Methyl-accepting chemotaxis protein TlpA (tlpA), Bacillus subtilis

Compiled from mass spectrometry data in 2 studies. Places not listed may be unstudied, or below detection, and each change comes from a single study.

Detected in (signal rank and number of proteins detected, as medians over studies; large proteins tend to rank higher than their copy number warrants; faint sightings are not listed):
• cultured cells	no. 970 of 1600 (1 study)
• pellicle biofilm	no. 1700 of 2500 (1 study)

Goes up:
• 20 h vs 8 h of biofilm growth [pellicle biofilm of Bacillus subtilis NCIB 3610]: 2× (n=3)

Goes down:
• 75 g/L surfactin (10 min) vs untreated [Bacillus subtilis strain 168 (KM0) cells grown in mineral salt medium]: 1.6× (n=3)